**cAMP-regulated phosphoprotein 19 (ARPP19) in Gallus gallus**

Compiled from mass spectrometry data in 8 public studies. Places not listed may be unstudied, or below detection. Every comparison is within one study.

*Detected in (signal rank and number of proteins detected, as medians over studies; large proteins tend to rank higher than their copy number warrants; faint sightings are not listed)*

- DT40 cells [#1200 of 6100 (1 study)]
- brain [#1400 of 6300 (1 study)]
- midbrain [#1400 of 5800 (1 study)]
- bursa of Fabricius (Gallus gallus with Reticuloendotheliosis virus) [#2000 of 5600 (1 study)]
- liver [#2700 of 5300 (1 study)]

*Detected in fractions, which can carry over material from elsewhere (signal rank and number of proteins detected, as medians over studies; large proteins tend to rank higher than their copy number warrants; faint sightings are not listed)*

- DT40 cells, chromatin [#1700 of 5700 (1 study)]

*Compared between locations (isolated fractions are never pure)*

- Gallus gallus embryo cells; migrasomes (collagen) vs cell body: 1.7× lower (n=3)
- Gallus gallus embryo cells; migrasomes (trypsin) vs cell body: 1.8× lower (n=2)

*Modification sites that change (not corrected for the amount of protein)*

- S62 phosphorylation (Q5ZLY8): chicken embryos (blastoderm); 4 h incubation at 37.8 °C vs diapause: 2.1× lower (n=3)